Title: Homo sapiens Caspase-10 (CASP10)

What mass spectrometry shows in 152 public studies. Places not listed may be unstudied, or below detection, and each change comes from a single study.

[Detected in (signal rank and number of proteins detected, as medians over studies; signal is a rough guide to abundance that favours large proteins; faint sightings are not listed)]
* spleen	no. 400 of 3200 (1 study)
* MM.1S cells	no. 1500 of 5400 (7 studies, 880 to 1800)
* mammary xenograft tumor (Homo sapiens with Mus musculus)	no. 2000 of 8300 (1 study)
* NCI-H929 cells	no. 2100 of 8500 (1 study)
* AMO-1 cells	no. 1700 of 5300 (1 study)
* dermal microvascular endothelial cells	no. 1900 of 6500 (1 study)
* tear fluid	no. 1400 of 3100 (3 studies, 1300 to 2100)
* bone marrow plasma cells	no. 1900 of 4900 (2 studies, 1500 to 2300)
* HMy2.C1R cells	no. 2500 of 7700 (1 study)
* K029A cells	no. 2300 of 6600 (1 study)
* placenta barrier model	no. 2400 of 7000 (1 study)
* blood neutrophils	no. 1900 of 4100 (5 studies, 230 to 2400)
* jejunal enterocytes	no. 2400 of 6200 (1 study)
* OPM-2 cells	no. 2700 of 8100 (1 study)
* neutrophils	no. 1700 of 3200 (3 studies, 1600 to 2200)
* mobilized peripheral blood CD34+ cells	no. 2800 of 8300 (1 study)
* LOUCY cells	no. 1900 of 3600 (1 study)
* RPMI-8226 cells	no. 2600 of 6200 (2 studies, 2500 to 2700)
* renal proximal tubular epithelial cells	no. 2900 of 7500 (1 study)
* renal proximal tubular epithelial cells (Homo sapiens with BK polyomavirus)	no. 2900 of 7500 (1 study)
* jejunal mucosa	no. 2700 of 6400 (1 study)
* sputum	no. 1700 of 2600 (1 study)
* pleura	no. 2500 of 5500 (1 study)
* MDA-MB-468 cells	no. 2800 of 6700 (3 studies, 2500 to 3500)
* low-density neutrophils	no. 2000 of 3200 (1 study)
* naive T cells	no. 2600 of 5400 (1 study)
* PEER cells	no. 2100 of 3400 (1 study)
* patient-derived tumoroids	no. 3000 of 6600 (1 study)
* aortic smooth muscle cells	no. 2700 of 5300 (1 study)
* LP-1 cells	no. 3300 of 8100 (1 study)
* KMS-34 cells	no. 2500 of 4700 (1 study)
* peripheral blood mononuclear cells	no. 3000 of 6300 (3 studies, 2800 to 3600)
* organotypic epidermis	no. 3100 of 6700 (1 study)
* CD34+ hematopoietic stem/progenitor cells	no. 3200 of 7000 (1 study)
* liver metastasis	no. 3300 of 7000 (1 study)
* cardiac endothelial cells	no. 3600 of 8400 (1 study)
* umbilical vein endothelial cells	no. 3200 of 6500 (1 study)
* skin organoid epidermis	no. 3300 of 7100 (1 study)
* memory T cells	no. 3000 of 5500 (1 study)
* intestinal epithelial cell monolayers	no. 3000 of 5500 (1 study)
* endothelial colony forming cells	no. 3800 of 8300 (1 study)
* peripheral blood leukocytes	no. 2600 of 4100 (1 study)
* colorectal tumor	no. 3700 of 8000 (2 studies, 3600 to 3800)
* VL-17A cells	no. 3300 of 6100 (1 study)
* urothelial cells (Homo sapiens with BK polyomavirus)	no. 3600 of 7500 (1 study)
* urothelial cells	no. 3600 of 7500 (1 study)
* intermediate monocytes	no. 2700 of 4100 (1 study)
* leukemic stem/progenitor cells	no. 3800 of 7800 (1 study)
* colon mucosa	no. 3000 of 4900 (1 study)
* THP-1 macrophages	no. 3400 of 6300 (2 studies, 3100 to 3700)
* Calu-3 cells (Homo sapiens with Severe acute respiratory syndrome coronavirus 2)	no. 3700 of 7500 (2 studies, 3000 to 4500)
* SEM cells	no. 3900 of 8100 (1 study)
* HUVEC	no. 4000 of 8500 (3 studies, 3200 to 5900)
* MOLT-4 cells	no. 3500 of 6100 (1 study)
* BT-20 cells	no. 4100 of 8100 (1 study)
* intestinal organoid monolayers (Homo sapiens with microbial community)	no. 3600 of 6300 (1 study)
* cultured cancer cells	no. 4100 of 8300 (1 study)
* dermal lymphatic endothelial cells	no. 3100 of 4600 (1 study)
* liver	no. 3900 of 7000 (3 studies, 1500 to 4100)
* SET-2 cells	no. 3500 of 5900 (1 study)
* KBM-7 cells	no. 4000 of 7500 (1 study)
* monocyte-derived macrophages	no. 3500 of 5800 (3 studies, 3500 to 3800)
* THP-1 macrophages (Homo sapiens with Vaccinia virus)	no. 4000 of 7200 (1 study)
* T cells	no. 3400 of 5300 (2 studies, 3300 to 3400)
* blood outgrowth endothelial cells	no. 4300 of 8300 (1 study)
* peripheral blood leukemia cells	no. 3600 of 5600 (1 study)
* THP-1 cells	no. 3800 of 6200 (2 studies, 3300 to 4300)
* liver endothelial cells	no. 4400 of 8400 (1 study)
* JJN-3 cells	no. 4400 of 8400 (1 study)
* MEG-01 cells	no. 4200 of 7400 (1 study)
* SUM159PT cells	no. 3600 of 5600 (1 study)
* AML cells	no. 3700 of 5700 (1 study)
* liver sinusoidal endothelial cells	no. 4100 of 6800 (1 study)
* SCaBER cells	no. 3600 of 5400 (1 study)
* SK-MEL-28 cells	no. 5200 of 11000 (1 study)
* colon	no. 3800 of 5800 (2 studies, 3100 to 4500)
* K562 cells	no. 4300 of 7300 (11 studies, middle half 3500 to 4700)
* lung tumor	no. 3800 of 5700 (2 studies, 3300 to 4400)
* MDA-MB-231 cells	no. 3900 of 5600 (1 study)
* Jurkat cells	no. 4600 of 7700 (3 studies, 3100 to 5700)
* lung endothelial cells	no. 4900 of 8500 (1 study)
* AsPC-1 cells	no. 4400 of 6700 (1 study)
* brain endothelial cells	no. 5000 of 8500 (1 study)
* Ramos cells	no. 4400 of 6600 (1 study)
* kidney endothelial cells	no. 5000 of 8500 (1 study)
* T-ALL cells	no. 4700 of 7500 (1 study)
* LS180 cells	no. 5700 of 11000 (1 study)
* aortic endothelial cells	no. 5100 of 8600 (1 study)
* H460 cells	no. 4500 of 6500 (1 study)
* HepG2 cells	no. 5000 of 8200 (9 studies, middle half 4900 to 5000)
* A549 cells	no. 4800 of 7500 (1 study)
* colon goblet cells	no. 4600 of 6800 (1 study)
* A-498 cells	no. 4800 of 7400 (1 study)
* trophectoderm-like cells	no. 5200 of 8600 (1 study)
* NCI-H1568 cells	no. 4900 of 7200 (1 study)
* lymphoma cell lines	no. 5700 of 9100 (1 study)
* Huh7 cells	no. 6100 of 10000 (2 studies, 5900 to 6300)
* SW1463 cells	no. 5700 of 8600 (1 study)
* NALM-6 cells	no. 5500 of 8100 (1 study)
* RC-K8 cells	no. 5500 of 7800 (1 study)
* HEK293 cells	no. 6300 of 9900 (2 studies, 6000 to 6500)
* head and neck squamous cell carcinoma tumor	no. 6400 of 9200 (1 study)
* HCT116 cells	no. 6900 of 11000 (1 study)

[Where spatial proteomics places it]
* cytosol	HEK293 cells, SGBS preadipocytes

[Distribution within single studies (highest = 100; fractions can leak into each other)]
* stomach cancer cell lines 100, haematopoietic and lymphoid cancer cell lines 43, kidney cancer cell lines 41, pleura cancer cell lines 37, down to soft tissue cancer cell lines 8
* HCC70 cells 100, HCC1954 cells 69, HCC1937 cells 65, HCC1187 cells 19, down to LCC2 cells 13
* BT-20 cells 100, SUM149PT cells 36, CAL-51 cells 31, HCC1143 cells 20, down to T47D cells 11
* MDA-MB-468 cells 100, MDA-MB-231 cells 39, HCC1937 cells 37, BT-549 cells 20, down to SUM185PE cells 17
* TALL-104 cells 100, NALM-16 cells 55, BE-13 cells 53, ALL-SIL cells 49, down to MN-60 cells 5

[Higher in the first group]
* human A431 epidermoid carcinoma cells; gefitinib (48 h) vs untreated, both with control siRNA: 1.3x (n=3)
* human A549 lung adenocarcinoma cells; bleomycin (60 ug/mL, 72 h) vs DMSO control: 1.6x (n=5)
* human A549 lung epithelial cells carrying an ISG15-promoter Renilla reporter (AIR cells); IFN-beta deltaS13 10x vs mock: 1.7x (n=3)
* human stem cell-derived lung alveolar type II epithelial cells; nsp15 H235A EndoU mutant vs wild-type SARS-CoV-2 (72 h): 2.6x (n=3)
* human stem cell-derived lung alveolar type II epithelial cells; nsp15 K290A EndoU mutant vs wild-type SARS-CoV-2 (72 h): 3.4x (n=3)
* human acute myeloid leukaemia cells; TGS1 knockdown vs control shRNA: 1.6x (n=3)
* cultured human brain endothelial cells; interferon gamma vs untreated: 3.6x (n=3)
* human Caco-2 cells; TNFa-mix vs untreated: 10x (n=6)
* human Calu-3 cells; SARS-CoV-2 infection (24 h) vs mock: 1.5x (n=3)
* colorectal cancer patient-derived organoid cells expanded in culture; interferon gamma (600 ng/ml, 48 h) vs DMSO vehicle control: 2.3x (n=3)
* human DU145 prostate cancer cells; menadione vs untreated: 1.6x (n=4)
* microdissected parenchymal regions of pancreas from pancreatic ductal adenocarcinoma patients; neoplastic parenchyma vs histologically healthy acinar parenchyma: 3.2x (n=9)
* human HCT116 cells with auxin-inducible degron-tagged UPF1; auxin-induced UPF1 depletion (15 h) vs DMSO: 1.5x (n=5)
* human HCT116 cells with auxin-inducible degron-tagged UPF1; auxin-induced UPF1 depletion (24 h) vs DMSO: 1.6x (n=4)
* human HEK293T cells; DMAC1 knockout vs wild type: 2.3x (n=3)
* human HEK293T cells; NDUFA8 knockout vs wild type: 1.9x (n=3)
* human HEK293T cells; NDUFAF1 knockout vs wild type: 2.2x (n=3)
* human HEK293T cells; NDUFAF4 knockout vs wild type: 1.9x (n=3)
* human HEK293T cells; TIMMDC1 knockout vs wild type: 1.9x (n=3)
* human HL-60 clone 15 cells; sodium butyrate (0.5 mM, 5 days) vs undifferentiated: 2.5x (n=4)
* human HL-60 clone 15 cells; sodium butyrate plus IL-5 (5 days) vs undifferentiated: 2.6x (n=4)
* cultured human umbilical vein endothelial cells; interferon gamma vs untreated: 2.7x (n=3)
* human Ff-I01 iPSCs differentiated into hepatocyte-like cells in 2D culture; day 7 of differentiation vs day 0 iPSCs: 1.8x (n=3)
* human Ff-I01 iPSCs differentiated into hepatocyte-like cells in 2D culture; day 13 of differentiation vs day 0 iPSCs: 2.2x (n=3)
* human Ff-I01 iPSCs differentiated into hepatocyte-like cells in 2D culture; day 21 of differentiation vs day 0 iPSCs: 2.3x (n=3)
* human jejunal enteroids derived from adult stem cells; basal-out suspension culture vs Matrigel culture, both in differentiation medium for 6 days: 5.1x (n=4)
* human jejunal enteroids derived from adult stem cells; apical-out suspension culture vs Matrigel culture, both in differentiation medium for 6 days: 11x (n=4)
* cultured human kidney endothelial cells; interferon gamma vs untreated: 3.1x (n=3)
* formalin-fixed paraffin-embedded liver tissue from patients with hepatocellular carcinoma; lymphocyte-rich hepatocellular carcinoma vs adjacent normal tissue: 2x (n=13)
* cultured human liver endothelial cells; interferon gamma vs untreated: 2.5x (n=3)
* in vitro polarized macrophages derived from blood monocytes of healthy donors; M1 polarization (LPS + IFN-gamma) vs M2 polarization (IL-4 + IL-13): 1.8x (n=3)
* monocyte-derived myeloid cells from healthy human blood donors; CAF-induced MDSC vs immature dendritic cells: quantified only in CAF-induced MDSC (n=3)
* human NCI-H1944 lung adenocarcinoma cells; IFN-γ (48 h) vs no IFN-γ, both with negative control siRNA: 1.4x (n=3)
* pancreatic cells differentiated in vitro from human embryonic stem cell line HUES8; day 59 duct-like organoids vs day 13 pancreatic progenitors: 1.5x (n=3)
* human RC-K8 lymphoma cell clones; ZNF217 knockout vs wild type: 2.7x (n=4)
* PMA-differentiated human THP-1 macrophages; heat-inactivated MVA (12 h) vs mock-infected (12 h): 1.5x (n=2)

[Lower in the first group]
* primary B cells isolated from human peripheral blood and cultured; EBV infection (2 days) vs uninfected: 1.7x (n=3)
* primary B cells isolated from human peripheral blood and cultured; EBV infection (4 days) vs uninfected: 1.5x (n=3)
* primary B cells isolated from human peripheral blood and cultured; EBV infection (7 days) vs uninfected: 1.4x (n=3)
* cultured human cells; covalent PIN1 inhibitor CL41 vs DMSO: 1.4x (n=2)
* human HEK293T cells; HBO1 overexpression vs empty vector: quantified only in vector control (n=3)
* human HEK293T cells; chronic heat stress 39 °C for 1 day vs 37 °C, Hsp90β knockout: 2.2x (n=3)
* human K029A melanoma cells; chronic BRAF-inhibitor resistant vs parental, both DMSO-treated: 6x (n=3)
* human K562 chronic myeloid leukemia cells and their imatinib-resistant derivative ImR; imatinib-resistant ImR vs parental K562, both drug-free: 1.4x (n=4)
* early-stage non-small cell lung cancer tumours; squamous cell carcinoma vs adenocarcinoma: 1.3x (n=32)
* early-stage non-small cell lung cancer tumours; large cell neuroendocrine carcinoma vs adenocarcinoma: 1.6x (n=10)
* human SKOV3-IP1 ovarian cancer cells; 500 nM decitabine vs untreated: quantified only in control (n=3)

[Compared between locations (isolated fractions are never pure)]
* Homo sapiens CD4+ T cells; nucleus vs cytosol, resting cells: 14x lower (n=3)
* Homo sapiens CD4+ T cells; membrane/organelle fraction vs cytosol, resting cells: 5.6x lower (n=3)
* Homo sapiens; HUVECs vs iPSCs: 3.2x higher (n=3)

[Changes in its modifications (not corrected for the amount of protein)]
* T198 phosphorylation (Q92851): human cardiac myocytes (HCM) in culture; 10% serum (10 min) vs untreated: 5.1x higher (n=4)
* T198 phosphorylation (Q92851): human DLD-1 cells; 10% serum (10 min) vs untreated: 2.2x higher (n=4)
* T198 phosphorylation (Q92851): human skin-derived mast cells cultured from skin; SCF (30 min) vs untreated: quantified only in SCF 30 min (n=3)
* T198 phosphorylation (Q92851): human skin-derived mast cells cultured from foreskin tissue; SCF (30 min) vs untreated: quantified only in SCF 30 min (n=3)